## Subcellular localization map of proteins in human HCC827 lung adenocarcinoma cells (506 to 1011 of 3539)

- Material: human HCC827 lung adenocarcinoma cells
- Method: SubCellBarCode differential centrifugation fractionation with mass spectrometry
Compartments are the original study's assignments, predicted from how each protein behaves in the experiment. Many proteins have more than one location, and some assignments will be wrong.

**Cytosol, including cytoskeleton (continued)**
- DDHD1 (Phospholipase DDHD1)
- DDI2 (Protein DDI1 homolog 2)
- DEF8 (Differentially expressed in FDCP 8 homolog)
- DENND6A (Protein DENND6A)
- DFFB (DNA fragmentation factor subunit beta)
- DHRS11 (Dehydrogenase/reductase SDR family member 11) [annotated in UniProt as secreted]
- DIAPH3 (Protein diaphanous homolog 3)
- DIP2B (Disco-interacting protein 2 homolog B) [annotated in UniProt as cell projection and dendrite]
- DIP2C (Disco-interacting protein 2 homolog C)
- DIS3L (DIS3-like exonuclease 1)
- DLGAP4 (Disks large-associated protein 4) [annotated in UniProt as membrane]
- DNAJB4 (DnaJ homolog subfamily B member 4)
- DNAJC12 (DnaJ homolog subfamily C member 12)
- DNAJC2 (DnaJ homolog subfamily C member 2)
- DNAJC21 (DnaJ homolog subfamily C member 21)
- DNMBP (Dynamin-binding protein)
- DOCK4 (Dedicator of cytokinesis protein 4)
- DOCK5 (Dedicator of cytokinesis protein 5)
- DOCK7 (Dedicator of cytokinesis protein 7) [annotated in UniProt as cell projection and axon]
- DPCD (Protein DPCD)
- DPP8 (Dipeptidyl peptidase 8)
- DPY30 (Protein dpy-30 homolog) [annotated in UniProt as nucleus and Golgi]
- DTNBP1 (Dysbindin)
- DUS1L (tRNA-dihydrouridine(16/17) synthase [NAD(P)(+)]-like)
- DUS3L (tRNA-dihydrouridine(47) synthase [NAD(P)(+)]-like)
- DUSP14 (Dual specificity protein phosphatase 14)
- DYNC1H1 (Cytoplasmic dynein 1 heavy chain 1)
- DYNC1I2 (Cytoplasmic dynein 1 intermediate chain 2)
- DYNC1LI1 (Cytoplasmic dynein 1 light intermediate chain 1)
- DYNC1LI2 (Cytoplasmic dynein 1 light intermediate chain 2)
- DYNLT3 (Dynein light chain Tctex-type 3)
- E2F5 (Transcription factor E2F5) [annotated in UniProt as nucleus]
- EDC3 (Enhancer of mRNA-decapping protein 3)
- EEF1A1 (Elongation factor 1-alpha 1)
- EEF1D (Elongation factor 1-delta) [annotated in UniProt as nucleus]
- EEF1G (Elongation factor 1-gamma)
- EGLN1 (Egl nine homolog 1)
- EHBP1L1 (EH domain-binding protein 1-like protein 1) [annotated in UniProt as endosome]
- EHD2 (EH domain-containing protein 2)
- EIF2A (Eukaryotic translation initiation factor 2A)
- EIF2B1 (Translation initiation factor eIF2B subunit alpha)
- EIF2B2 (Translation initiation factor eIF2B subunit beta)
- EIF2B3 (Translation initiation factor eIF2B subunit gamma)
- EIF2D (Eukaryotic translation initiation factor 2D)
- EIF4A2 (Eukaryotic initiation factor 4A-II)
- EIF4E (Eukaryotic translation initiation factor 4E)
- EIF4G1 (Eukaryotic translation initiation factor 4 gamma 1)
- EIF4G3 (Eukaryotic translation initiation factor 4 gamma 3)
- EIF4H (Eukaryotic translation initiation factor 4H)
- EIF5 (Eukaryotic translation initiation factor 5)
- EIF5B (Eukaryotic translation initiation factor 5B)
- EML3 (Echinoderm microtubule-associated protein-like 3)
- EML4 (Echinoderm microtubule-associated protein-like 4)
- EPN1 (Epsin-1)
- EPS15 (Epidermal growth factor receptor substrate 15)
- ESPL1 (Separin)
- EVI5 (Ecotropic viral integration site 5 protein homolog)
- EXOC1 (Exocyst complex component 1)
- EXOC2 (Exocyst complex component 2) [annotated in UniProt as midbody and midbody ring]
- EXOC3 (Exocyst complex component 3)
- EXOC4 (Exocyst complex component 4)
- EXOC5 (Exocyst complex component 5)
- EXOC6 (Exocyst complex component 6)
- EXOC6B (Exocyst complex component 6B)
- EXOC7 (Exocyst complex component 7)
- EXOC8 (Exocyst complex component 8)
- FAHD2A (Oxaloacetate tautomerase FAHD2A, mitochondrial) [annotated in UniProt as mitochondrion]
- FAM117A (Protein FAM117A)
- FAM13A (Protein FAM13A)
- FAM199X (Protein FAM199X)
- FAM83G (Protein FAM83G)
- FANCA (Fanconi anemia group A protein)
- FANCE (Fanconi anemia group E protein) [annotated in UniProt as nucleus]
- FANCG (Fanconi anemia group G protein)
- FBLIM1 (Filamin-binding LIM protein 1)
- FBXL12 (F-box/LRR-repeat protein 12)
- FBXO22 (F-box only protein 22)
- FBXO3 (F-box only protein 3) [annotated in UniProt as nucleus]
- FBXO46 (F-box only protein 46)
- FCHO2 (F-BAR domain only protein 2) [annotated in UniProt as membrane and clathrin-coated pit]
- FCHSD2 (F-BAR and double SH3 domains protein 2)
- FEM1B (Protein fem-1 homolog B)
- FEM1C (Protein fem-1 homolog C)
- FHL3 (Four and a half LIM domains protein 3)
- FKBP15 (FK506-binding protein 15)
- FKBP3 (Peptidyl-prolyl cis-trans isomerase FKBP3) [annotated in UniProt as nucleus]
- FKBP4 (Peptidyl-prolyl cis-trans isomerase FKBP4)
- FLAD1 (FAD synthase)
- FLNA (Filamin-A)
- FLNB (Filamin-B)
- FOCAD (Focadhesin)
- FOXP2 (Forkhead box protein P2) [annotated in UniProt as nucleus]
- FRYL (Protein furry homolog-like)
- FTO (Alpha-ketoglutarate-dependent dioxygenase FTO)
- FTSJ1 (tRNA (cytidine(32)/guanosine(34)-2'-O)-methyltransferase)
- FYCO1 (FYVE and coiled-coil domain-containing protein 1)
- G6PC3 (Glucose-6-phosphatase 3) [annotated in UniProt as endoplasmic reticulum]
- GAB1 (GRB2-associated-binding protein 1)
- GAK (Cyclin-G-associated kinase)
- GANC (Neutral alpha-glucosidase C)
- GBE1 (1,4-alpha-glucan-branching enzyme)
- GEMIN6 (Gem-associated protein 6)
- GEMIN7 (Gem-associated protein 7)
- GET4 (Golgi to ER traffic protein 4 homolog)
- GFOD1 (Glucose-fructose oxidoreductase domain-containing protein 1) [annotated in UniProt as secreted]
- GGA1 (ADP-ribosylation factor-binding protein GGA1) [annotated in UniProt as Golgi and endosome membrane]
- GGA2 (ADP-ribosylation factor-binding protein GGA2) [annotated in UniProt as Golgi and endosome membrane]
- GIGYF1 (GRB10-interacting GYF protein 1)
- GINS1 (DNA replication complex GINS protein PSF1) [annotated in UniProt as nucleus and chromosome]
- GINS2 (DNA replication complex GINS protein PSF2) [annotated in UniProt as nucleus and chromosome]
- GINS3 (DNA replication complex GINS protein PSF3) [annotated in UniProt as nucleus and chromosome]
- GINS4 (DNA replication complex GINS protein SLD5)
- GLI3 (Transcriptional activator GLI3)
- GLUL (Glutamine synthetase)
- GMNN (Geminin)
- GMPPA (Mannose-1-phosphate guanylyltransferase regulatory subunit alpha)
- GMPPB (Mannose-1-phosphate guanylyltransferase catalytic subunit beta)
- GMPS (GMP synthase [glutamine-hydrolyzing])
- GOLGA3 (Golgin subfamily A member 3)
- GOLPH3L (Golgi phosphoprotein 3-like) [annotated in UniProt as Golgi]
- GPD1 (Glycerol-3-phosphate dehydrogenase [NAD(+)], cytoplasmic)
- GPHN (Gephyrin)
- GPS1 (COP9 signalosome complex subunit 1)
- GRIPAP1 (GRIP1-associated protein 1) [annotated in UniProt as early endosome membrane and recycling endosome membrane]
- GSPT1 (Eukaryotic peptide chain release factor GTP-binding subunit ERF3A)
- GSTZ1 (Maleylacetoacetate isomerase)
- GTF3A (Transcription factor IIIA) [annotated in UniProt as nucleus]
- GTSE1 (G2 and S phase-expressed protein 1)
- GYG2 (Glycogenin-2)
- HACE1 (E3 ubiquitin-protein ligase HACE1)
- HAGHL (Hydroxyacylglutathione hydrolase-like protein)
- HDAC5 (Histone deacetylase 5)
- HDAC7 (Histone deacetylase 7)
- HDGF (Hepatoma-derived growth factor)
- HEATR3 (HEAT repeat-containing protein 3)
- HEATR5B (HEAT repeat-containing protein 5B)
- HECTD3 (E3 ubiquitin-protein ligase HECTD3)
- HECTD4 (Probable E3 ubiquitin-protein ligase HECTD4) [annotated in UniProt as membrane]
- HERC1 (Probable E3 ubiquitin-protein ligase HERC1)
- HGS (Hepatocyte growth factor-regulated tyrosine kinase substrate)
- HIP1R (Huntingtin-interacting protein 1-related protein)
- HMGB3 (High mobility group protein B3)
- HOMER2 (Homer protein homolog 2)
- HOMER3 (Homer protein homolog 3)
- HOOK2 (Protein Hook homolog 2)
- HPCAL1 (Hippocalcin-like protein 1) [annotated in UniProt as membrane]
- HPS6 (BLOC-2 complex member HPS6)
- HSPA14 (Heat shock 70 kDa protein 14)
- HSPA4 (Heat shock 70 kDa protein 4)
- HSPA4L (Heat shock 70 kDa protein 4L)
- HSPA6 (Heat shock 70 kDa protein 6)
- HSPA8 (Heat shock cognate 71 kDa protein)
- HSPH1 (Heat shock protein 105 kDa)
- HYLS1 (Centriolar and ciliogenesis-associated protein HYLS1)
- IFT122 (Intraflagellar transport protein 122 homolog)
- IFT140 (Intraflagellar transport protein 140 homolog)
- IMPDH1 (Inosine-5'-monophosphate dehydrogenase 1)
- INPP5B (Type II inositol 1,4,5-trisphosphate 5-phosphatase)
- IPMK (Inositol polyphosphate multikinase) [annotated in UniProt as nucleus]
- IPO13 (Importin-13)
- IQGAP1 (Ras GTPase-activating-like protein IQGAP1)
- IQGAP2 (Ras GTPase-activating-like protein IQGAP2)
- ITCH (E3 ubiquitin-protein ligase Itchy homolog)
- ITGB1BP1 (Integrin beta-1-binding protein 1)
- ITSN1 (Intersectin-1)
- IVNS1ABP (Influenza virus NS1A-binding protein)
- KANK2 (KN motif and ankyrin repeat domain-containing protein 2)
- KATNAL2 (Katanin p60 ATPase-containing subunit A-like 2)
- KBTBD7 (Kelch repeat and BTB domain-containing protein 7)
- KCMF1 (E3 ubiquitin-protein ligase KCMF1)
- KCTD10 (BTB/POZ domain-containing adapter for CUL3-mediated RhoA degradation protein 3) [annotated in UniProt as nucleus]
- KCTD2 (BTB/POZ domain-containing protein KCTD2)
- KCTD3 (BTB/POZ domain-containing protein KCTD3) [annotated in UniProt as cell membrane]
- KCTD5 (BTB/POZ domain-containing protein KCTD5)
- KDM8 (Bifunctional peptidase and arginyl-hydroxylase JMJD5) [annotated in UniProt as nucleus and chromosome]
- KEAP1 (Kelch-like ECH-associated protein 1)
- KIAA0586 (Protein TALPID3)
- KIF1C (Kinesin-like protein KIF1C)
- KIF2C (Kinesin-like protein KIF2C)
- KIF7 (Kinesin-like protein KIF7)
- KLHDC3 (Kelch domain-containing protein 3)
- KLHL13 (Kelch-like protein 13)
- KLHL18 (Kelch-like protein 18)
- KLHL26 (Kelch-like protein 26)
- KLHL36 (Kelch-like protein 36)
- KLHL5 (Kelch-like protein 5)
- KPNA1 (Importin subunit alpha-5)
- KPNA3 (Importin subunit alpha-4)
- KPNA4 (Importin subunit alpha-3)
- KPNA6 (Importin subunit alpha-7)
- KPTN (KICSTOR complex protein kaptin) [annotated in UniProt as lysosome and cell projection]
- LACTB2 (Endoribonuclease LACTB2) [annotated in UniProt as mitochondrion]
- LDLRAP1 (Low density lipoprotein receptor adapter protein 1)
- LENG1 (Leukocyte receptor cluster member 1)
- LIMD2 (LIM domain-containing protein 2)
- LNX2 (Ligand of Numb protein X 2)
- LONRF2 (LON peptidase N-terminal domain and RING finger protein 2)
- LRBA (Lipopolysaccharide-responsive and beige-like anchor protein) [annotated in UniProt as cell membrane and endoplasmic reticulum]
- LRCH1 (Leucine-rich repeat and calponin homology domain-containing protein 1)
- LRCH2 (Leucine-rich repeat and calponin homology domain-containing protein 2)
- LRCH3 (DISP complex protein LRCH3)
- LRRC14 (Leucine-rich repeat-containing protein 14)
- LRRC42 (Leucine-rich repeat-containing protein 42)
- LRRC45 (Leucine-rich repeat-containing protein 45)
- LRRC47 (Leucine-rich repeat-containing protein 47)
- LRRFIP1 (Leucine-rich repeat flightless-interacting protein 1)
- LSM1 (U6 snRNA-associated Sm-like protein LSm1)
- LSM12 (Protein LSM12)
- LTN1 (E3 ubiquitin-protein ligase listerin)
- LZTR1 (Leucine-zipper-like transcriptional regulator 1) [annotated in UniProt as endomembrane system and recycling endosome]
- MACF1 (Microtubule-actin cross-linking factor 1, isoforms 6/7)
- MAGI3 (Membrane-associated guanylate kinase, WW and PDZ domain-containing protein 3) [annotated in UniProt as cell membrane and cell junction]
- MAP1B (Microtubule-associated protein 1B)
- MAP1S (Microtubule-associated protein 1S)
- MAP3K5 (Mitogen-activated protein kinase kinase kinase 5)
- MAP4 (Microtubule-associated protein 4)
- MAP7D2 (MAP7 domain-containing protein 2)
- MAPK11 (Mitogen-activated protein kinase 11)
- MAPK8IP3 (C-Jun-amino-terminal kinase-interacting protein 3)
- MAPKAP1 (Target of rapamycin complex 2 subunit MAPKAP1)
- MAST2 (Microtubule-associated serine/threonine-protein kinase 2)
- MAST3 (Microtubule-associated serine/threonine-protein kinase 3)
- MAT2A (S-adenosylmethionine synthase isoform type-2)
- MAT2B (Methionine adenosyltransferase 2 subunit beta)
- MCM8 (DNA helicase MCM8) [annotated in UniProt as nucleus and chromosome]
- MCMBP (Mini-chromosome maintenance complex-binding protein) [annotated in UniProt as nucleus]
- METAP2 (Methionine aminopeptidase 2)
- METTL25 (Probable methyltransferase-like protein 25)
- MEX3C (RNA-binding E3 ubiquitin-protein ligase MEX3C)
- MEX3D (RNA-binding protein MEX3D)
- MICAL3 ([F-actin]-monooxygenase MICAL3)
- MICALL1 (MICAL-like protein 1)
- MIPOL1 (Mirror-image polydactyly gene 1 protein)
- MITD1 (MIT domain-containing protein 1) [annotated in UniProt as late endosome membrane and midbody]
- MKS1 (Tectonic-like complex member MKS1)
- MND1 (Meiotic nuclear division protein 1 homolog) [annotated in UniProt as nucleus]
- MON2 (Protein MON2 homolog) [annotated in UniProt as early endosome membrane]
- MPP1 (55 kDa erythrocyte membrane protein) [annotated in UniProt as cell membrane and cell projection]
- MPP2 (MAGUK p55 subfamily member 2)
- MPST (3-mercaptopyruvate sulfurtransferase)
- MRFAP1 (MORF4 family-associated protein 1)
- MSANTD2 (Myb/SANT-like DNA-binding domain-containing protein 2)
- MTHFS (5-formyltetrahydrofolate cyclo-ligase)
- MTMR3 (Phosphatidylinositol-3,5-bisphosphate 3-phosphatase MTMR3)
- MTMR6 (Phosphatidylinositol-3,5-bisphosphate 3-phosphatase MTMR6)
- MYCBP (c-Myc-binding protein)
- MYH9 (Myosin-9)
- MYL6B (Myosin light chain 6B)
- MYO10 (Unconventional myosin-X)
- MZT1 (Mitotic-spindle organizing protein 1)
- MZT2B (Mitotic-spindle organizing protein 2B)
- NAA10 (N-alpha-acetyltransferase 10)
- NAA15 (N-alpha-acetyltransferase 15, NatA auxiliary subunit)
- NAA16 (N-alpha-acetyltransferase 16, NatA auxiliary subunit)
- NAA20 (N-alpha-acetyltransferase 20)
- NAA25 (N-alpha-acetyltransferase 25, NatB auxiliary subunit)
- NAA30 (N-alpha-acetyltransferase 30)
- NAA50 (N-alpha-acetyltransferase 50)
- NACA (Nascent polypeptide-associated complex subunit alpha)
- NAE1 (NEDD8-activating enzyme E1 regulatory subunit) [annotated in UniProt as cell membrane]
- NAMPT (Nicotinamide phosphoribosyltransferase)
- NBEA (Neurobeachin)
- NCK2 (Cytoplasmic protein NCK2)
- NCKAP1 (Nck-associated protein 1) [annotated in UniProt as cell membrane and cell projection]
- NEDD1 (Protein NEDD1)
- NEMF (Ribosome quality control complex subunit NEMF)
- NES (Nestin)
- NF1 (Neurofibromin) [annotated in UniProt as nucleus and nucleolus]
- NFKBIA (NF-kappa-B inhibitor alpha)
- NGLY1 (Peptide-N(4)-(N-acetyl-beta-glucosaminyl)asparagine amidase)
- NHSL1 (NHS-like protein 1)
- NIN (Ninein)
- NISCH (Nischarin)
- NKIRAS2 (NF-kappa-B inhibitor-interacting Ras-like protein 2)
- NMT2 (Glycylpeptide N-tetradecanoyltransferase 2)
- NPRL2 (GATOR1 complex protein NPRL2) [annotated in UniProt as lysosome]
- NPRL3 (GATOR1 complex protein NPRL3) [annotated in UniProt as lysosome]
- NRBF2 (Nuclear receptor-binding factor 2)
- NUB1 (NEDD8 ultimate buster 1) [annotated in UniProt as nucleus]
- NUMBL (Numb-like protein)
- OCRL (Inositol polyphosphate 5-phosphatase OCRL)
- ODF2L (Protein BCAP)
- OGFOD1 (Prolyl 3-hydroxylase OGFOD1)
- OGFR (Opioid growth factor receptor)
- OGT (UDP-N-acetylglucosamine--peptide N-acetylglucosaminyltransferase 110 kDa subunit)
- OPLAH (5-oxoprolinase)
- OPTN (Optineurin)
- OTUD4 (OTU domain-containing protein 4)
- OTUD6B (Deubiquitinase OTUD6B)
- PA2G4 (Proliferation-associated protein 2G4)
- PAK4 (Serine/threonine-protein kinase PAK 4)
- PAPSS1 (Bifunctional 3'-phosphoadenosine 5'-phosphosulfate synthase 1)
- PAPSS2 (Bifunctional 3'-phosphoadenosine 5'-phosphosulfate synthase 2)
- PARD3 (Partitioning defective 3 homolog)
- PARD6B (Partitioning defective 6 homolog beta)
- PARVB (Beta-parvin)
- PATL1 (Protein PAT1 homolog 1)
- PAWR (PRKC apoptosis WT1 regulator protein)
- PCBP2 (Poly(rC)-binding protein 2)
- PCMTD1 (Protein-L-isoaspartate O-methyltransferase domain-containing protein 1)
- PDAP1 (28 kDa heat- and acid-stable phosphoprotein)
- PDCD2 (Programmed cell death protein 2) [annotated in UniProt as nucleus]
- PDCL (Phosducin-like protein) [annotated in UniProt as cell projection and cilium]
- PDE12 (2',5'-phosphodiesterase 12) [annotated in UniProt as mitochondrion]
- PDE4DIP (Myomegalin)
- PEAK1 (Inactive tyrosine-protein kinase PEAK1)
- PEX19 (Peroxisomal biogenesis factor 19)
- PEX7 (Peroxisomal targeting signal 2 receptor)
- PFDN2 (Prefoldin subunit 2)
- PFDN4 (Prefoldin subunit 4)
- PFDN6 (Prefoldin subunit 6)
- PFKFB3 (6-phosphofructo-2-kinase/fructose-2,6-bisphosphatase 3)
- PFKFB4 (6-phosphofructo-2-kinase/fructose-2,6-bisphosphatase 4)
- PHACTR2 (Phosphatase and actin regulator 2) [annotated in UniProt as membrane]
- PHACTR4 (Phosphatase and actin regulator 4)
- PHAX (Phosphorylated adapter RNA export protein)
- PHKA1 (Phosphorylase b kinase regulatory subunit alpha, skeletal muscle isoform) [annotated in UniProt as cell membrane]
- PHKA2 (Phosphorylase b kinase regulatory subunit alpha, liver isoform) [annotated in UniProt as cell membrane]
- PHKB (Phosphorylase b kinase regulatory subunit beta) [annotated in UniProt as cell membrane]
- PHKG2 (Phosphorylase b kinase gamma catalytic chain, liver/testis isoform)
- PHLDB2 (Pleckstrin homology-like domain family B member 2)
- PHLPP1 (PH domain leucine-rich repeat-containing protein phosphatase 1)
- PIK3C2A (Phosphatidylinositol 4-phosphate 3-kinase C2 domain-containing subunit alpha)
- PIK3C3 (Phosphatidylinositol 3-kinase catalytic subunit type 3)
- PIP5K1C (Phosphatidylinositol 4-phosphate 5-kinase type-1 gamma)
- PITX1 (Pituitary homeobox 1) [annotated in UniProt as nucleus]
- PJA1 (E3 ubiquitin-protein ligase Praja-1)
- PKN2 (Serine/threonine-protein kinase N2)
- PLCB1 (1-phosphatidylinositol 4,5-bisphosphate phosphodiesterase beta-1)
- PLCB3 (1-phosphatidylinositol 4,5-bisphosphate phosphodiesterase beta-3)
- PLEKHG4 (Puratrophin-1)
- PLEKHJ1 (Pleckstrin homology domain-containing family J member 1)
- PLEKHO2 (Pleckstrin homology domain-containing family O member 2)
- PLTP (Phospholipid transfer protein) [annotated in UniProt as secreted and nucleus]
- PNMA1 (Paraneoplastic antigen Ma1) [annotated in UniProt as nucleus and nucleolus]
- POC5 (Centrosomal protein POC5)
- POLR2M (DNA-directed RNA polymerase II subunit GRINL1A, isoforms 4/5)
- POLR3G (DNA-directed RNA polymerase III subunit RPC7)
- PPFIA1 (Liprin-alpha-1)
- PPFIA3 (Liprin-alpha-3)
- PPFIBP1 (Liprin-beta-1)
- PPFIBP2 (Liprin-beta-2)
- PPIL1 (Peptidyl-prolyl cis-trans isomerase-like 1) [annotated in UniProt as nucleus]
- PPM1G (Protein phosphatase 1G)
- PPP1CA (Serine/threonine-protein phosphatase PP1-alpha catalytic subunit)
- PPP1CB (Serine/threonine-protein phosphatase PP1-beta catalytic subunit)
- PPP1R12A (Protein phosphatase 1 regulatory subunit 12A)
- PPP1R12B (Protein phosphatase 1 regulatory subunit 12B)
- PPP1R12C (Protein phosphatase 1 regulatory subunit 12C)
- PPP1R13L (RelA-associated inhibitor)
- PPP1R21 (Protein phosphatase 1 regulatory subunit 21) [annotated in UniProt as early endosome]
- PPP1R37 (Protein phosphatase 1 regulatory subunit 37)
- PPP1R3D (Protein phosphatase 1 regulatory subunit 3D)
- PPP2CB (Serine/threonine-protein phosphatase 2A catalytic subunit beta isoform)
- PPP2R3C (Serine/threonine-protein phosphatase 2A regulatory subunit B'' subunit gamma)
- PPP2R5C (Serine/threonine-protein phosphatase 2A 56 kDa regulatory subunit gamma isoform) [annotated in UniProt as nucleus and chromosome]
- PPP3R1 (Calcineurin subunit B type 1)
- PRKACB (cAMP-dependent protein kinase catalytic subunit beta)
- PRKAR1A (cAMP-dependent protein kinase type I-alpha regulatory subunit) [annotated in UniProt as cell membrane]
- PRKAR1B (cAMP-dependent protein kinase type I-beta regulatory subunit) [annotated in UniProt as cell membrane]
- PRKCI (Protein kinase C iota type)
- PRKD2 (Serine/threonine-protein kinase D2)
- PRRC1 (Protein PRRC1)
- PSMA1 (Proteasome subunit alpha type-1)
- PSMA3 (Proteasome subunit alpha type-3)
- PSMA5 (Proteasome subunit alpha type-5)
- PSMA6 (Proteasome subunit alpha type-6)
- PSMA7 (Proteasome subunit alpha type-7)
- PSMB1 (Proteasome subunit beta type-1)
- PSMB2 (Proteasome subunit beta type-2)
- PSMB4 (Proteasome subunit beta type-4)
- PSMB5 (Proteasome subunit beta type-5)
- PSMB6 (Proteasome subunit beta type-6)
- PSMB7 (Proteasome subunit beta type-7)
- PSMC1 (26S proteasome regulatory subunit 4)
- PSMC2 (26S proteasome regulatory subunit 7)
- PSMC3 (26S proteasome regulatory subunit 6A)
- PSMC3IP (Homologous-pairing protein 2 homolog) [annotated in UniProt as nucleus]
- PSMC4 (26S proteasome regulatory subunit 6B)
- PSMC5 (26S proteasome regulatory subunit 8)
- PSMC6 (26S proteasome regulatory subunit 10B)
- PSMD1 (26S proteasome non-ATPase regulatory subunit 1)
- PSMD11 (26S proteasome non-ATPase regulatory subunit 11)
- PSMD12 (26S proteasome non-ATPase regulatory subunit 12)
- PSMD13 (26S proteasome non-ATPase regulatory subunit 13)
- PSMD14 (26S proteasome non-ATPase regulatory subunit 14)
- PSMD2 (26S proteasome non-ATPase regulatory subunit 2)
- PSMD3 (26S proteasome non-ATPase regulatory subunit 3)
- PSMD4 (26S proteasome non-ATPase regulatory subunit 4)
- PSMD6 (26S proteasome non-ATPase regulatory subunit 6)
- PSMD7 (26S proteasome non-ATPase regulatory subunit 7)
- PSMD8 (26S proteasome non-ATPase regulatory subunit 8)
- PTAR1 (Protein prenyltransferase alpha subunit repeat-containing protein 1)
- PTGES3 (Prostaglandin E synthase 3)
- PTP4A2 (Protein tyrosine phosphatase type IVA 2)
- PUS7L (Pseudouridylate synthase PUS7L)
- R3HCC1 (R3H and coiled-coil domain-containing protein 1)
- R3HDM1 (R3H domain-containing protein 1)
- RABEP1 (Rab GTPase-binding effector protein 1)
- RABGAP1 (Rab GTPase-activating protein 1)
- RAD1 (Cell cycle checkpoint protein RAD1) [annotated in UniProt as nucleus]
- RAD23B (UV excision repair protein RAD23 homolog B)
- RAD51 (DNA repair protein RAD51 homolog 1)
- RAD51AP1 (RAD51-associated protein 1) [annotated in UniProt as chromosome and nucleus]
- RAD51B (DNA repair protein RAD51 homolog 2) [annotated in UniProt as nucleus]
- RAD51C (DNA repair protein RAD51 homolog 3)
- RAD54L (DNA repair and recombination protein RAD54-like) [annotated in UniProt as nucleus]
- RALBP1 (RalA-binding protein 1)
- RALGAPA1 (Ral GTPase-activating protein subunit alpha-1)
- RALGAPA2 (Ral GTPase-activating protein subunit alpha-2)
- RALGAPB (Ral GTPase-activating protein subunit beta)
- RANGAP1 (Ran GTPase-activating protein 1)
- RASA2 (Ras GTPase-activating protein 2)
- RASAL2 (Ras GTPase-activating protein nGAP)
- RASSF5 (Ras association domain-containing protein 5)
- RASSF7 (Ras association domain-containing protein 7)
- RASSF8 (Ras association domain-containing protein 8)
- RB1 (Retinoblastoma-associated protein)
- RB1CC1 (RB1-inducible coiled-coil protein 1)
- RELA (Transcription factor p65)
- REPS1 (RalBP1-associated Eps domain-containing protein 1) [annotated in UniProt as membrane and clathrin-coated pit]
- REXO2 (Oligoribonuclease, mitochondrial)
- RGP1 (RAB6A-GEF complex partner protein 2)
- RICTOR (Rapamycin-insensitive companion of mTOR) [annotated in UniProt as cell membrane and endoplasmic reticulum]
- RIOK1 (Serine/threonine-protein kinase RIO1)
- RIOK2 (Serine/threonine-protein kinase RIO2)
- RMI2 (RecQ-mediated genome instability protein 2) [annotated in UniProt as nucleus]
- RNF113A (E3 ubiquitin-protein ligase RNF113A) [annotated in UniProt as nucleus]
- RNF181 (E3 ubiquitin-protein ligase RNF181)
- RNF187 (E3 ubiquitin-protein ligase RNF187)
- RNF214 (RING finger protein 214)
- RNGTT (mRNA-capping enzyme) [annotated in UniProt as nucleus]
- ROGDI (Protein rogdi homolog)
- RPAIN (RPA-interacting protein)
- RPAP3 (RNA polymerase II-associated protein 3)
- RPS6KC1 (Ribosomal protein S6 kinase delta-1)
- RTKN2 (Rhotekin-2)
- RTTN (Rotatin)
- RUFY1 (RUN and FYVE domain-containing protein 1) [annotated in UniProt as early endosome membrane]
- RUVBL2 (RuvB-like 2)
- SAAL1 (Protein SAAL1) [annotated in UniProt as nucleus]
- SAE1 (SUMO-activating enzyme subunit 1) [annotated in UniProt as nucleus]
- SBDS (Ribosome maturation protein SBDS)
- SBF2 (Myotubularin-related protein 13)
- SCLT1 (Sodium channel and clathrin linker 1)
- SCOC (Short coiled-coil protein)
- SDCCAG8 (Serologically defined colon cancer antigen 8)
- SEC13 (Protein SEC13 homolog)
- SEC16A (Protein transport protein Sec16A)
- SEC23A (Protein transport protein Sec23A)
- SEC23IP (SEC23-interacting protein)
- SEC24C (Protein transport protein Sec24C)
- SERF2 (Small EDRK-rich factor 2)
- SESN1 (Sestrin-1)
- SESN2 (Sestrin-2)
- SESTD1 (SEC14 domain and spectrin repeat-containing protein 1)
- SETD3 (Actin-histidine N-methyltransferase)
- SETD6 (N-lysine methyltransferase SETD6) [annotated in UniProt as nucleus]
- SGTA (Small glutamine-rich tetratricopeptide repeat-containing protein alpha)
- SH2B1 (SH2B adapter protein 1)
- SH3GLB1 (Endophilin-B1)
- SH3PXD2A (SH3 and PX domain-containing protein 2A)
- SHCBP1 (SHC SH2 domain-binding protein 1)
- SHKBP1 (SH3KBP1-binding protein 1) [annotated in UniProt as lysosome]
- SHROOM3 (Protein Shroom3)
- SIK2 (Serine/threonine-protein kinase SIK2)
- SIPA1 (Signal-induced proliferation-associated protein 1)
- SIPA1L2 (Signal-induced proliferation-associated 1-like protein 2)
- SIRT5 (NAD-dependent protein deacylase sirtuin-5, mitochondrial)
- SIVA1 (Apoptosis regulatory protein Siva)
- SMARCAL1 (SWI/SNF-related matrix-associated actin-dependent regulator of chromatin subfamily A-like protein 1) [annotated in UniProt as nucleus]
- SMC1B (Structural maintenance of chromosomes protein 1B) [annotated in UniProt as nucleus and chromosome]
- SMC2 (Structural maintenance of chromosomes protein 2)
- SMG6 (Telomerase-binding protein EST1A)
- SMG7 (Nonsense-mediated mRNA decay factor SMG7)
- SNAP29 (Synaptosomal-associated protein 29)
- SNX2 (Sorting nexin-2) [annotated in UniProt as early endosome membrane and cell projection]
- SNX29 (Sorting nexin-29)
- SNX3 (Sorting nexin-3)
- SNX33 (Sorting nexin-33)
- SNX7 (Sorting nexin-7) [annotated in UniProt as early endosome membrane]
- SNX8 (Sorting nexin-8) [annotated in UniProt as early endosome membrane]
- SNX9 (Sorting nexin-9)
- SOS2 (Son of sevenless homolog 2)
- SPA17 (Sperm surface protein Sp17) [annotated in UniProt as membrane]
- SPR (Sepiapterin reductase)
- SRGAP1 (SLIT-ROBO Rho GTPase-activating protein 1)
- SRP19 (Signal recognition particle 19 kDa protein)
- SRP54 (Signal recognition particle subunit SRP54)
- SRP68 (Signal recognition particle subunit SRP68)
- SRP72 (Signal recognition particle subunit SRP72)
- ST13 (Hsc70-interacting protein)
- STAM (Signal transducing adapter molecule 1)
- STAM2 (Signal transducing adapter molecule 2)
- STIP1 (Stress-induced-phosphoprotein 1)
- STK3 (Serine/threonine-protein kinase 3)
- STRIP1 (Striatin-interacting protein 1)
- STRN (Striatin)
- STRN3 (Striatin-3)
- STRN4 (Striatin-4)
- STUB1 (E3 ubiquitin-protein ligase CHIP)
- STXBP5 (Syntaxin-binding protein 5)
- SYNJ1 (Synaptojanin-1)
- SYNRG (Synergin gamma)
- TAB3 (TGF-beta-activated kinase 1 and MAP3K7-binding protein 3)
- TANC1 (Protein TANC1) [annotated in UniProt as postsynaptic density]